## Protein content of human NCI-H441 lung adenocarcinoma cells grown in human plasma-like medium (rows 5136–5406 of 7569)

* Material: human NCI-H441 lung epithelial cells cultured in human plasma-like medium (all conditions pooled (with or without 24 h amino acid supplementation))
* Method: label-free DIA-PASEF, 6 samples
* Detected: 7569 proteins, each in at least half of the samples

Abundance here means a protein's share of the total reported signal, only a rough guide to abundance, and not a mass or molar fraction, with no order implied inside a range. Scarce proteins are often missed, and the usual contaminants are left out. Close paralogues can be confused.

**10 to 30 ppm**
* A1BG Alpha-1B-glycoprotein
* ACADS Short-chain specific acyl-CoA dehydrogenase, mitochondrial
* ACTR6 Actin-related protein 6
* AGA N(4)-(beta-N-acetylglucosaminyl)-L-asparaginase
* AKAP10 A-kinase anchor protein 10, mitochondrial
* ALKBH8 tRNA (carboxymethyluridine(34)-5-O)-methyltransferase ALKBH8
* AMOTL2 Angiomotin-like protein 2
* ANXA13 Annexin A13
* AP1S2 AP-1 complex subunit sigma-2
* AP3M2 AP-3 complex subunit mu-2
* ARHGAP12 Rho GTPase-activating protein 12
* ASXL2 Putative Polycomb group protein ASXL2
* ATE1 Arginyl-tRNA--protein transferase 1
* ATRN Attractin
* AURKA Aurora kinase A
* B4GALT7 Beta-1,4-galactosyltransferase 7
* BCAS1 Breast carcinoma-amplified sequence 1
* BCAS3 BCAS3 microtubule associated cell migration factor
* BRAP BRCA1-associated protein
* BRD1 Bromodomain-containing protein 1
* BRD8 Bromodomain-containing protein 8
* BRPF1 Peregrin
* BST2 Bone marrow stromal antigen 2
* BTN2A1 Butyrophilin subfamily 2 member A1
* C2orf69 Mitochondrial protein C2orf69
* C5orf22 UPF0489 protein C5orf22
* C5orf24 UPF0461 protein C5orf24
* C7orf25 UPF0415 protein C7orf25
* CALCOCO2 Calcium-binding and coiled-coil domain-containing protein 2
* CAP2 Adenylyl cyclase-associated protein 2
* CASP2 Caspase-2
* CBX8 Chromobox protein homolog 8
* CDC7 Cell division cycle 7-related protein kinase
* CDCA5 Sororin
* CDK2AP1 Cyclin-dependent kinase 2-associated protein 1
* CDK5RAP1 Mitochondrial tRNA methylthiotransferase CDK5RAP1
* CDPF1 Cysteine-rich DPF motif domain-containing protein 1
* CENPB Major centromere autoantigen B
* CENPH Centromere protein H
* CENPS Centromere protein S
* CENPU Centromere protein U
* CENPV Centromere protein V
* CEP55 Centrosomal protein of 55 kDa
* CHTF8 Chromosome transmission fidelity protein 8 homolog
* CKAP2 Cytoskeleton-associated protein 2
* COL6A2 Collagen alpha-2(VI) chain
* COMMD5 COMM domain-containing protein 5
* COMMD7 COMM domain-containing protein 7
* COX16 Cytochrome c oxidase assembly protein COX16 homolog, mitochondrial
* CPTP Ceramide-1-phosphate transfer protein
* CRBN Protein cereblon
* CREBBP CREB-binding protein
* CSRP2 Cysteine and glycine-rich protein 2
* CTDP1 RNA polymerase II subunit A C-terminal domain phosphatase
* CWC25 Pre-mRNA-splicing factor CWC25 homolog
* CXXC1 CXXC-type zinc finger protein 1
* DAG1 Dystroglycan 1
* DAGLB Diacylglycerol lipase-beta
* DAPP1 Dual adapter for phosphotyrosine and 3-phosphotyrosine and 3-phosphoinositide
* DCAF5 DDB1- and CUL4-associated factor 5
* DENND3 DENN domain-containing protein 3
* DMAC2 Distal membrane-arm assembly complex protein 2
* DNAJB14 DnaJ homolog subfamily B member 14
* DPH1 2-(3-amino-3-carboxypropyl)histidine synthase subunit 1
* EEF1AKMT4/EEF1AKMT4-ECE2 EEF1A lysine methyltransferase 4
* EHBP1 EH domain-binding protein 1
* ELP4 Elongator complex protein 4
* EMSY BRCA2-interacting transcriptional repressor EMSY
* ENGASE Cytosolic endo-beta-N-acetylglucosaminidase
* ENOSF1 Mitochondrial enolase superfamily member 1
* ENTPD6 Ectonucleoside triphosphate diphosphohydrolase 6
* ERN1 Serine/threonine-protein kinase/endoribonuclease IRE1
* FAM118B Protein FAM118B
* FARP2 FERM, ARHGEF and pleckstrin domain-containing protein 2
* FBXO6 F-box only protein 6
* FBXW11 F-box/WD repeat-containing protein 11
* FOXJ3 Forkhead box protein J3
* GET1 Guided entry of tail-anchored proteins factor 1
* GIT2 ARF GTPase-activating protein GIT2
* GMEB2 Glucocorticoid modulatory element-binding protein 2
* GOLM2 Protein GOLM2
* GPS2 G protein pathway suppressor 2
* GSK3A Glycogen synthase kinase-3 alpha
* GSTCD Glutathione S-transferase C-terminal domain-containing protein
* HDAC8 Histone deacetylase 8
* HEXIM2 Protein HEXIM2
* HMGN5 High mobility group nucleosome-binding domain-containing protein 5
* HOMER3 Homer protein homolog 3
* HPDL 4-hydroxyphenylpyruvate dioxygenase-like protein
* HUS1 Checkpoint protein HUS1
* IL36G Interleukin-36 gamma
* IMPACT Protein IMPACT
* INTS2 Integrator complex subunit 2
* ITFG2 KICSTOR complex protein ITFG2
* KCT2 Keratinocyte-associated transmembrane protein 2
* KDM3A Lysine-specific demethylase 3A
* KIF16B Kinesin-like protein KIF16B
* KIF21A Kinesin-like protein KIF21A
* KIF23 Kinesin-like protein KIF23
* KIF3A Kinesin-like protein KIF3A
* KLHL36 Kelch-like protein 36
* LCK Tyrosine-protein kinase Lck
* LDLR Low-density lipoprotein receptor
* LETMD1 LETM1 domain-containing protein 1
* LGR4 Leucine-rich repeat-containing G-protein coupled receptor 4
* LIMK1 LIM domain kinase 1
* LPIN3 Phosphatidate phosphatase LPIN3
* LRP6 Low-density lipoprotein receptor-related protein 6
* LRRC41 Leucine-rich repeat-containing protein 41
* LRSAM1 E3 ubiquitin-protein ligase LRSAM1
* LTBP3 Latent-transforming growth factor beta-binding protein 3
* LTBR Tumor necrosis factor receptor superfamily member 3
* MACROH2A2 Core histone macro-H2A.2
* MAP1B Microtubule-associated protein 1B
* MARK3 MAP/microtubule affinity-regulating kinase 3
* MED6 Mediator of RNA polymerase II transcription subunit 6
* MEN1 Menin
* METTL15 12S rRNA N(4)-cytidine methyltransferase METTL15
* METTL17 Ribosome assembly protein METTL17, mitochondrial
* METTL18 Histidine protein methyltransferase 1 homolog
* METTL2B tRNA N(3)-cytidine methyltransferase METTL2B
* Mgu Uroporphyrinogen-III synthase
* MIDEAS Mitotic deacetylase-associated SANT domain protein
* MIGA1 Mitoguardin 1
* MILR1 Allergin-1
* MLLT1 Protein ENL
* MLYCD Malonyl-CoA decarboxylase, mitochondrial
* MMADHC Cobalamin trafficking protein CblD
* MMP7 Matrilysin
* MOB2 MOB kinase activator 2
* MPV17 Mitochondrial inner membrane protein Mpv17
* MPZL2 Myelin protein zero-like protein 2
* MROH1 Maestro heat-like repeat-containing protein family member 1
* MRPL33 Large ribosomal subunit protein bL33m
* MRPL51 Large ribosomal subunit protein mL51
* MTERF1 Transcription termination factor 1, mitochondrial
* MTHFR Methylenetetrahydrofolate reductase (NADPH)
* MTMR14 Phosphatidylinositol-3,5-bisphosphate 3-phosphatase MTMR14
* MTMR3 Phosphatidylinositol-3,5-bisphosphate 3-phosphatase MTMR3
* MTMR6 Phosphatidylinositol-3,5-bisphosphate 3-phosphatase MTMR6
* MTNAP1 Mitochondrial nucleoid-associated protein 1
* MTO1 5-taurinomethyluridine-[tRNA] synthase subunit MTO1, mitochondrial
* MTRR Methionine synthase reductase
* MYORG Myogenesis-regulating glycosidase
* NAALADL2 Inactive N-acetylated-alpha-linked acidic dipeptidase-like protein 2
* NABP2 SOSS complex subunit B1
* NAGLU Alpha-N-acetylglucosaminidase
* NANP N-acylneuraminate-9-phosphatase
* NCOR1 Nuclear receptor corepressor 1
* NDC80 Kinetochore protein NDC80 homolog
* NFE2L2 Nuclear factor erythroid 2-related factor 2
* NRP1 Neuropilin-1
* NSMCE3 Non-structural maintenance of chromosomes element 3 homolog
* NSUN6 tRNA (cytosine(72)-C(5))-methyltransferase NSUN6
* NUDT8 Mitochondrial coenzyme A diphosphatase NUDT8
* NUF2 Kinetochore protein Nuf2
* NUSAP1 Nucleolar and spindle-associated protein 1
* OSMR Oncostatin-M-specific receptor subunit beta
* P2RX4 P2X purinoceptor 4
* PAN3 PAN2-PAN3 deadenylation complex subunit PAN3
* PARP12 Protein mono-ADP-ribosyltransferase PARP12
* PARP2 Poly [ADP-ribose] polymerase 2
* PDE5A cGMP-specific 3',5'-cyclic phosphodiesterase
* PEX19 Peroxisomal biogenesis factor 19
* PEX3 Peroxisomal biogenesis factor 3
* PHLDB2 Pleckstrin homology-like domain family B member 2
* PHRF1 PHD and RING finger domain-containing protein 1
* PIGG GPI ethanolamine phosphate transferase 2, catalytic subunit
* PIK3CA Phosphatidylinositol 4,5-bisphosphate 3-kinase catalytic subunit alpha isoform
* PISD Phosphatidylserine decarboxylase proenzyme, mitochondrial
* PITPNM1 Membrane-associated phosphatidylinositol transfer protein 1
* PMS2P11 Putative postmeiotic segregation increased 2-like protein 11
* POLR3G DNA-directed RNA polymerase III subunit RPC7
* PPP2R3A Serine/threonine-protein phosphatase 2A regulatory subunit B'' subunit alpha
* PPP4R3B Serine/threonine-protein phosphatase 4 regulatory subunit 3B
* PPP6R2 Serine/threonine-protein phosphatase 6 regulatory subunit 2
* PRKAG2 5'-AMP-activated protein kinase subunit gamma-2
* PRNP Major prion protein
* PRR11 Proline-rich protein 11
* PRRC2B Protein PRRC2B
* PRSS22 Brain-specific serine protease 4
* PSMG3 Proteasome assembly chaperone 3
* PTBP2 Polypyrimidine tract-binding protein 2
* PTGS2 Prostaglandin G/H synthase 2
* PTP4A1 Protein tyrosine phosphatase type IVA 1
* PTPRA Receptor-type tyrosine-protein phosphatase alpha
* PTPRE Receptor-type tyrosine-protein phosphatase epsilon
* PUS3 tRNA pseudouridine(38/39) synthase
* RAB20 Ras-related protein Rab-20
* RABL2A/RABL2B Rab-like protein 2A
* RBIS Ribosomal biogenesis factor
* RBP1 Retinol-binding protein 1
* RHPN2 Rhophilin-2
* RINT1 RAD50-interacting protein 1
* RLF Zinc finger protein Rlf
* RNF13 E3 ubiquitin-protein ligase RNF13
* RNF169 E3 ubiquitin-protein ligase RNF169
* RNF31 E3 ubiquitin-protein ligase RNF31
* RPP25 Ribonuclease P protein subunit p25
* RPUSD4 Pseudouridylate synthase RPUSD4, mitochondrial
* RRN3 RNA polymerase I-specific transcription initiation factor RRN3
* RTF2 Replication termination factor 2
* RYBP RING1 and YY1-binding protein
* SAP30 Histone deacetylase complex subunit SAP30
* SCARB1 Scavenger receptor class B member 1
* SCIN Scinderin
* SDCBP2 Syntenin-2
* SEMA3A Semaphorin-3A
* SH3RF1 E3 ubiquitin-protein ligase SH3RF1
* SHB SH2 domain-containing adapter protein B
* SIGIRR Single Ig IL-1-related receptor
* SIN3B Paired amphipathic helix protein Sin3b
* SIRT3 NAD-dependent protein deacetylase sirtuin-3, mitochondrial
* SLC20A1 Sodium-dependent phosphate transporter 1
* SLC25A17 Peroxisomal membrane protein PMP34
* SLC35B3 Adenosine 3'-phospho 5'-phosphosulfate transporter 2
* SLC35F2 Solute carrier family 35 member F2
* SLC35F6 Solute carrier family 35 member F6
* SLC38A2 Sodium-coupled neutral amino acid symporter 2
* SLC39A14 Metal cation symporter ZIP14
* SLC5A3 Sodium/myo-inositol cotransporter
* SLC5A6 Sodium-dependent multivitamin transporter
* SMARCA2 SWI/SNF-related matrix-associated actin-dependent regulator of chromatin subfamily A member 2
* SNX15 Sorting nexin-15
* SNX24 Sorting nexin-24
* SOS1 Son of sevenless homolog 1
* SPART Spartin
* SPATA20 Spermatogenesis-associated protein 20
* SPTLC3 Serine palmitoyltransferase 3
* SRGAP2 SLIT-ROBO Rho GTPase-activating protein 2
* SRR Serine racemase
* STAT2 Signal transducer and activator of transcription 2
* SUZ12 Polycomb protein SUZ12
* SYNJ1 Synaptojanin-1
* TAB2 TGF-beta-activated kinase 1 and MAP3K7-binding protein 2
* TACC2 Transforming acidic coiled-coil-containing protein 2
* TAF7 Transcription initiation factor TFIID subunit 7
* TANC2 Protein TANC2
* TBPL1 TATA box-binding protein-like 1
* TCF25 Ribosome quality control complex subunit TCF25
* TEAD1 Transcriptional enhancer factor TEF-1
* TFPI2 Tissue factor pathway inhibitor 2
* TIMM8B Mitochondrial import inner membrane translocase subunit Tim8 B
* TIMM9 Mitochondrial import inner membrane translocase subunit Tim9
* TMEM161A Transmembrane protein 161A
* TOP3B DNA topoisomerase 3-beta-1
* TSEN2 tRNA-splicing endonuclease subunit Sen2
* TSTD1 Thiosulfate:glutathione sulfurtransferase
* TTC13 Tetratricopeptide repeat protein 13
* TTC17 Tetratricopeptide repeat protein 17
* TTC7A Tetratricopeptide repeat protein 7A
* TWNK Twinkle mtDNA helicase
* USE1 Vesicle transport protein USE1
* VPS26C Vacuolar protein sorting-associated protein 26C
* WASH3P/WASH2P Putative WAS protein family homolog 3
* WDR59 GATOR2 complex protein WDR59
* WDR7 WD repeat-containing protein 7
* WDR91 WD repeat-containing protein 91
* WWOX WW domain-containing oxidoreductase
* XDH Xanthine dehydrogenase/oxidase
* XPR1 Solute carrier family 53 member 1
* XYLB Xylulose kinase
* YAP1 Transcriptional coactivator YAP1
* ZDHHC6 Palmitoyltransferase ZDHHC6
* ZFC3H1 Zinc finger C3H1 domain-containing protein
* ZFYVE16 Zinc finger FYVE domain-containing protein 16
* ZFYVE19 Abscission/NoCut checkpoint regulator
* ZMYM2 Zinc finger MYM-type protein 2
* ZMYM4 Zinc finger MYM-type protein 4
* ZNF687 Zinc finger protein 687
* ZNF845 Zinc finger protein 845